**Nucleolar transcription factor 1 isoform X1 (ubtfl) in Danio rerio [B0S7C3]**

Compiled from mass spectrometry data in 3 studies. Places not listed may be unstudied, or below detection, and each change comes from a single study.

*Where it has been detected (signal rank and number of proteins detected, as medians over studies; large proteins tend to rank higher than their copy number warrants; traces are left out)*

• sperm: rank 900 of 4700 (1 study)
• larval trunk: rank 4000 of 6800 (1 study)

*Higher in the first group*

• day 14 (stationary phase) vs day 8 (exponential phase) [zebrafish PAC2 embryonic cell line cultured cells]: 1.5-fold (n=4)